DG 16:0_19:0

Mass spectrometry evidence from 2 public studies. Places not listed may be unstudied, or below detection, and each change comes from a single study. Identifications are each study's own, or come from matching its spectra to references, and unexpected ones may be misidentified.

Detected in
  adrenal gland (Mus musculus)	1 study
  brown adipose tissue (Mus musculus)	1 study
  white adipose tissue (Mus musculus)	1 study
  perigonadal white adipose tissue (Mus musculus)	1 study

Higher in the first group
  adipocyte-specific HSL knockout vs control, in perigonadal white adipose tissue of adult mice: 3.8x (n=4)